**Cyp27a1 – Sterol 26-hydroxylase, mitochondrial in Mus musculus**

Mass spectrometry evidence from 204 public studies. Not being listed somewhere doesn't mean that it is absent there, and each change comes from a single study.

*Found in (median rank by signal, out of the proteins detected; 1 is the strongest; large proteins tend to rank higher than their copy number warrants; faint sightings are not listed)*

- hepatocytes  no. 180 of 3600 (6 studies, 120 to 1000)
- primary hepatocytes  no. 340 of 4900 (2 studies, 230 to 450)
- liver  no. 330 of 4500 (94 studies, middle half 250 to 490)
- kidney tubules  no. 890 of 6100 (2 studies, 680 to 1100)
- visceral adipose tissue  no. 1100 of 8700 (1 study)
- subcutaneous adipose tissue  no. 1200 of 8700 (1 study)
- podocytes  no. 840 of 3500 (1 study)
- glomeruli  no. 1900 of 9700 (1 study)
- immortalized bone marrow-derived macrophages  no. 1800 of 6300 (1 study)
- liver-recruited macrophages  no. 1600 of 4600 (1 study)
- kidney  no. 1700 of 5100 (19 studies, middle half 1500 to 2500)
- brown adipose tissue  no. 1600 of 4700 (8 studies, middle half 1400 to 1700)
- hepatoma cells  no. 2300 of 8600 (1 study)
- liver sinusoidal endothelial cells  no. 2200 of 6500 (1 study)
- kidney cortex  no. 1100 of 1700 (1 study)
- cortex  no. 2400 of 6700 (1 study)
- adipose tissue  no. 2300 of 6500 (1 study)
- quadriceps muscle  no. 2000 of 4700 (2 studies, 1800 to 2200)
- skeletal muscle  no. 1800 of 3600 (7 studies, 1100 to 4900)
- gastrocnemius muscle  no. 1900 of 3800 (4 studies, 1400 to 2100)
- kidney glomerulus  no. 2900 of 8800 (1 study)
- tendon  no. 1900 of 3600 (1 study)
- rectus femoris muscle  no. 1700 of 2700 (1 study)
- tibialis anterior muscle  no. 1800 of 2800 (1 study)
- reprogrammed hepatocytes  no. 2100 of 3800 (1 study)
- splenic red pulp macrophages  no. 2800 of 6400 (1 study)
- testis  no. 3200 of 8400 (3 studies, 2600 to 4300)
- epididymal white adipose tissue  no. 2900 of 6200 (3 studies, 2500 to 3300)
- preosteoclasts  no. 2800 of 5600 (1 study)
- glomerulus  no. 3300 of 7400 (2 studies, 2400 to 4100)
- cardiomyocytes  no. 2900 of 5800 (2 studies, 2400 to 3400)
- J774A.1 cells  no. 3000 of 5900 (1 study)
- heart  no. 2800 of 5300 (6 studies, 2200 to 4000)
- proximal colon  no. 3000 of 5900 (1 study)
- muscle  no. 2300 of 3500 (1 study)
- spinal cord macrophages  no. 3700 of 8400 (1 study)
- gonadal adipose tissue  no. 3200 of 6400 (1 study)
- N9 microglia  no. 3200 of 6300 (1 study)
- astrocytes  no. 3200 of 6200 (1 study)
- distal colon  no. 3200 of 6000 (1 study)
- right ventricle  no. 2900 of 4800 (2 studies, 2900 to 3000)
- left ventricle  no. 3000 of 4800 (3 studies, 2800 to 3400)
- ileum  no. 3400 of 6100 (1 study)
- heart left ventricle  no. 3100 of 5100 (2 studies, 2700 to 3600)
- lung  no. 4000 of 7900 (5 studies, 1700 to 5300)
- spleen  no. 4100 of 8100 (3 studies, 4000 to 4700)
- soleus muscle  no. 3200 of 5000 (3 studies, 2400 to 3300)
- small intestine epithelium  no. 3200 of 4900 (1 study)
- subcutaneous white adipose tissue  no. 3600 of 6100 (3 studies, 2800 to 3800)
- Hepa 1-6 cells  no. 4200 of 7800 (1 study)
- intestine  no. 3800 of 6200 (2 studies, 2000 to 5500)
- peritoneal macrophages  no. 4100 of 6800 (1 study)
- thoracic aorta  no. 4400 of 7900 (1 study)
- gonadal white adipocytes  no. 4400 of 7600 (1 study)
- sciatic nerve  no. 4100 of 6700 (2 studies, 3500 to 4800)
- large intestine  no. 4400 of 7300 (1 study)
- RAW264.7 cells  no. 4100 of 6200 (1 study)
- stomach  no. 4600 of 7700 (2 studies)
- IMG microglial cells  no. 4700 of 7700 (2 studies, 4200 to 5100)
- BV-2 cells  no. 4800 of 8100 (1 study)
- paw skin  no. 4500 of 6900 (2 studies, 4300 to 4700)
- small intestine  no. 4500 of 6900 (1 study)
- intestinal epithelial cells  no. 4700 of 7300 (1 study)
- colon epithelium (Mus musculus with Citrobacter rodentium)  no. 4400 of 6300 (1 study)
- microglia  no. 5200 of 8500 (2 studies, 3600 to 6700)
- colon  no. 5200 of 8200 (2 studies, 4200 to 6200)

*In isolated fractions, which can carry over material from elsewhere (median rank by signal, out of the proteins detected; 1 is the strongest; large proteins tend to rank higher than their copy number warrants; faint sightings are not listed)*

- liver, mitochondria  no. 120 of 1500 (8 studies, middle half 80 to 150)
- liver, cytoplasm  no. 270 of 6600 (1 study)
- primary hepatocytes, insoluble fraction  no. 200 of 2200 (1 study)
- liver, nuclear extract  no. 370 of 6500 (1 study)
- liver, membranes  no. 380 of 3500 (1 study)
- brown adipose tissue, mitochondria  no. 430 of 2900 (2 studies, 360 to 490)
- heart, mitochondria  no. 570 of 3000 (1 study)
- gastrocnemius muscle, soluble fraction  no. 760 of 4300 (1 study)

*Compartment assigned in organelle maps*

- mitochondrion  liver

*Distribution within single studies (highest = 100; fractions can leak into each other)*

- liver mitochondria 100, kidney mitochondria 3, brown adipose tissue mitochondria 3, heart mitochondria 1
- podocytes 100, mesangial cells 15
- liver 100, brain 14, kidney 13
- liver 100, kidney 18, brain 13
- liver 100, kidney 9, skeletal muscle 9, heart 7, down to brain 3
- sciatic nerve 100, paw skin 71, dorsal root ganglion 38, dorsal spinal cord 37

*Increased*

- high-fat diet vs normal chow diet, in interscapular brown adipose tissue of mice: 1.5x (n=4)
- C. rodentium-attached vs non-attached cells, wild-type infection at 6 dpi, in EpCAM+ colonic epithelial cells sorted from distal colon of C57BL/6 mice: 1.6x (n=3)
- C. rodentium-attached vs non-attached cells, CRM12 infection at 6 dpi, in EpCAM+ colonic epithelial cells sorted from distal colon of C57BL/6 mice: 1.3x (n=3)
- Ssbp1 knockout vs control, in ultrapure mitochondria isolated from hearts of 11-week-old mice: 2.5x (n=5)
- Ssbp1 knockout vs control, in ultrapure mitochondria isolated from hearts of 17-week-old mice: 2.6x (n=5)
- heterozygous Chchd10 mutant knock-in vs wild type, in heart tissue of mice: 1.5x (n=4)
- Polrmt knockout vs control, in Percoll-purified mitochondria from hearts of mice: quantified only in Polrmt KO (n=9)
- Rbm20 P635L knock-in vs wild type, in NP-40 soluble fraction of left ventricles of 14-17 week old mice: 1.7x (n=6)
- Rbm20 R636Q knock-in vs wild type, in NP-40 soluble fraction of left ventricles of 14-17 week old mice: 1.4x (n=6)
- NPLC0393 vs no NPLC0393, both with CCl4, in liver of male C57BL/6 mice: 1.7x (n=3)
- IMT vs vehicle, both on a high-fat diet, in liver tissue of adult male C57BL/6N mice on a high-fat diet: 1.6x (n=3)
- 4 weeks vs 1 week of age, in liver of C57BL/6J mice: 11x (n=10)
- p62 T352A knock-in vs p62 wild type, both with hepatocyte Atg7 knockout, in cytoplasmic fraction of livers from 3-month-old C57BL/6 mice: 2x
- 24 h 2D culture of primary hepatocytes vs whole liver, in primary hepatocytes isolated from liver of adult male C57BL/6NTac mice and 2D-cultured vs liver of adult male C57BL/6NTac mice: 2.4x (n=8)
- cold (5 °C) vs thermoneutral (30 °C), 3 weeks, in subcutaneous white adipose tissue of male C57BL/6J mice: 1.9x (n=5)
- young plasma sEV injection vs PBS injection, in testis of 21-month-old male C57BL/6J mice: 1.9x (n=4)
- 5% protein vs 20% protein diet, both high-carbohydrate, wild type, in white adipose tissue of mice: 1.8x (n=4)

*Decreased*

- cold (6 °C) for 3 days vs thermoneutrality (30 °C), in crude mitochondrial fraction from brown adipose tissue of adult mice: quantified only in thermoneutral (n=3)
- cold (6 °C) for 7 days vs thermoneutrality (30 °C), in crude mitochondrial fraction from brown adipose tissue of adult mice: quantified only in thermoneutral (n=3)
- wild-type C. rodentium-attached cells (6 dpi) vs uninfected, in EpCAM+ colonic epithelial cells sorted from distal colon of C57BL/6 mice: 1.9x (n=3)
- CRM12 C. rodentium-attached cells (6 dpi) vs uninfected, in EpCAM+ colonic epithelial cells sorted from distal colon of C57BL/6 mice: 2.1x (n=3)
- muscle-specific Taz knockout vs wild type, both on high-fat control diet, in gastrocnemius muscle of adult male mice: 1.8x (n=5)
- muscle-specific Taz knockout vs wild type, both on high-fat diet with fish oil, in gastrocnemius muscle of adult male mice: 1.6x (n=4)
- COX10 knockout vs wild type, in gastrocnemius muscle of adult male mice: 2x (n=3)
- LPS (24 h) vs untreated, in wild type cells, in immortalized adult-derived mouse microglial (IMG) cells: 1.8x (n=3)
- LPS (24 h) vs untreated, in Kdm5b knockout cells, in immortalized adult-derived mouse microglial (IMG) cells: 1.7x (n=3)
- LPS (24 h) vs untreated, in immortalized mouse macrophages (wild type): 2.6x (n=3)
- wild-type Citrobacter rodentium infection vs uninfected, in intestinal epithelial cells isolated from the colon of mice: 2x (n=2)
- DEN-induced tumor vs saline-treated liver, in mitochondria isolated from liver of adult C3H/HeJ mice: 3.8x (n=8)
- DEN-induced tumor vs nontumor tissue of DEN-treated mice, in mitochondria isolated from liver of adult C3H/HeJ mice: 4.8x (n=9)
- CDAHFD vs regular chow, in liver of mice: 1.6x (n=6)
- CCl4 vs olive oil control, in liver of male C57BL/6 mice: 2.3x (n=3)
- NRF1 knockout vs control, in liver of adult C57BL/6 mice: 2.5x (n=12)
- advanced NASH (fibrotic) vs normal, in liver of mice: 1.5x (n=8)
- high-fat diet vs regular chow diet, 3 months, in liver of Ldlr-deficient mice: 1.5x (n=6)
- hepatocyte-specific Atg7 knockout vs control, in cytoplasmic fraction of livers from 3-month-old C57BL/6 mice: 1.8x
- long-acting glucagon analogue vs vehicle, chow diet, in liver of mice: 2x (n=4)
- long-acting glucagon analogue vs vehicle, wild type on high-fat diet, in liver of mice: 2.1x (n=4)
- high-fat diet vs normal chow diet, in liver of mice: 1.6x (n=8)
- smooth muscle-specific LRP1 knockout vs wild type, in superior mesenteric artery of 14-week-old mice: quantified only in wild type (n=4)
- high-fat diet vs control diet, in visceral white adipose tissue of adult male C57BL/6 mice: 2.5x (n=6)

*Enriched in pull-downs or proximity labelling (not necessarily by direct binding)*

- probe 3aa-labelled enrichment vs no-probe control, in streptavidin enrichments from pieces of mouse liver incubated with clickable probes: 3.1x (n=6)
- probe 3ga-labelled enrichment vs no-probe control, in streptavidin enrichments from pieces of mouse liver incubated with clickable probes: 3.1x (n=6)
- probe 3ha-labelled enrichment vs no-probe control, in streptavidin enrichments from pieces of mouse liver incubated with clickable probes: 2.3x (n=6)

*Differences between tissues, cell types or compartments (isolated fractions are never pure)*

- kidney vs liver, in Mus musculus mitochondria: 27x lower (n=5)
- kidney vs brain, in Mus musculus: 1.3x higher (n=2)
- kidney vs liver, ZT4, in Mus musculus nuclear extract: 33x lower (n=3)
- kidney vs liver, ZT7, in Mus musculus nuclear extract: 25x lower (n=3)
- kidney vs liver, ZT10, in Mus musculus nuclear extract: 18x lower (n=3)
- liver vs heart, in Mus musculus mitochondria: 240x higher (n=5)
- lobule layer 8 vs lobule layer 1, in hepatocytes sorted by CD73 and E-cadherin from mouse liver: 2.6x lower (n=5)
- liver vs brain, in Mus musculus: 7.3x higher (n=2)
- liver vs brain, in Mus musculus: 7.4x higher (n=2)
- lung vs kidney, in Mus musculus: quantified only in kidney (n=3)
- lung vs liver, ZT7, in Mus musculus nuclear extract: 21x lower (n=3)
- lung vs liver, ZT10, in Mus musculus nuclear extract: 49x lower (n=3)
- mesangial cells vs endothelial cells, in Mus musculus: 3.4x higher (n=5)
- podocytes vs endothelial cells, in Mus musculus: 22x higher (n=5)

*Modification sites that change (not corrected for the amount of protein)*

- S43 phosphorylation (Q9DBG1): long-acting glucagon analogue vs vehicle, chow diet, in liver of mice: 2.5x lower (n=4)